Title: Homo sapiens SPATA31H1 (Spermatogenesis-associated protein 31H1)

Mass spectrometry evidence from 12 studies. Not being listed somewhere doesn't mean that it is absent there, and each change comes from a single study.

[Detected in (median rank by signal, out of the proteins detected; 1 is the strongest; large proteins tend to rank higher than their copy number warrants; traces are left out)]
sperm — no. 1100 of 4000 (7 studies, 320 to 2300)
KCNR cells — no. 3000 of 8700 (1 study)
Mast97 cells — no. 3300 of 8700 (1 study)
MAST109 cells — no. 3400 of 8700 (1 study)
AGS cells — no. 2700 of 5200 (2 studies, 2400 to 2900)
NCI-H1568 cells — no. 4900 of 7200 (1 study)

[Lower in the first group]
human NGN3-inducible iPSC-derived neurons (NGN3m line) differentiated in culture; day 5 vs day 0 of doxycycline-induced NGN3 differentiation: quantified only in Day 0 (n=3)